TG 18:1_18:1_19:1

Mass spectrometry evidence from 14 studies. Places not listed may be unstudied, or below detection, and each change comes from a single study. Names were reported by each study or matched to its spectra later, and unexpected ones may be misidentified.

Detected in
ear skin (Mus musculus)  2 studies
Angus cells (Canis lupus familiaris)  1 study
C2 cells (Canis lupus familiaris)  1 study
CML6M cells (Canis lupus familiaris)  1 study
CMT12 cells (Canis lupus familiaris)  1 study
CMT27 cells (Canis lupus familiaris)  1 study
D17 cells (Canis lupus familiaris)  1 study
Den-HSA cells (Canis lupus familiaris)  1 study
Jones cells (Canis lupus familiaris)  1 study
Moresco cells (Canis lupus familiaris)  1 study
Yamane cells (Canis lupus familiaris)  1 study
head (Drosophila melanogaster)  1 study
whole body (Haemonchus contortus)  1 study
blood plasma (Homo sapiens)  1 study
HCT116 spheroids (Homo sapiens)  1 study
HT-29 spheroids (Homo sapiens)  1 study
MIA PaCa-2 cells (Homo sapiens)  1 study
PANC-1 cells (Homo sapiens)  1 study
white adipose tissue (Homo sapiens)  1 study
skeletal muscle (Mus musculus)  1 study
medulla (Mus musculus)  1 study
pons (Mus musculus)  1 study
thalamus (Mus musculus)  1 study
liver (Mus musculus)  1 study
heart (Mus musculus)  1 study
CD8+ T cells (Mus musculus)  1 study
blood plasma (Rattus norvegicus)  1 study

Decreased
ear skin of mice at 10 weeks of age; Spade vs wild type at 10 weeks: 5.3× (n=3)